# Protein arginine N-methyltransferase (CTHT_0005770), Chaetomium thermophilum

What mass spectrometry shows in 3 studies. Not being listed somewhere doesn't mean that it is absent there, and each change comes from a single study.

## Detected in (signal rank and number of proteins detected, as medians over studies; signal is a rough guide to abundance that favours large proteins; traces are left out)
cultured cells	rank 430 of 5000 (1 study)
mycelium	rank 1800 of 3700 (1 study)

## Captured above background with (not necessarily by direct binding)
SND3-TwinStrep/CCDC47-FLAG pull-down vs wild-type control pull-down — anti-FLAG pull-downs from Chaetomium thermophilum membranes — quantified only in SND3/CCDC47 IP (n=4)
SND3-TwinStrep/CCDC47-FLAG pull-down vs wild-type control pull-down, both in the ribosome-pellet fraction — ribosome-pellet fraction of anti-FLAG pull-downs from Chaetomium thermophilum membranes — quantified only in SND3/CCDC47 pellet (n=4)